# Os07g0558800 (27k vesicle-associated membrane protein-associated protein), Oryza sativa

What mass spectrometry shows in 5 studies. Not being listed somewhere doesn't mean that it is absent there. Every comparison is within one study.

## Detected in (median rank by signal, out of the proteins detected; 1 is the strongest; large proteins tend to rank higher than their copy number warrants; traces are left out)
- shoot | rank 2700 of 4300 (1 study)
- leaf | rank 4300 of 7500 (3 studies, 2900 to 5100)
- seed | rank 4100 of 6000 (1 study)

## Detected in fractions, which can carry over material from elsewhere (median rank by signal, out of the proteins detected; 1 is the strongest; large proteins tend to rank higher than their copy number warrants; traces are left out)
- leaf sheath, plasma membrane | rank 430 of 1900 (1 study)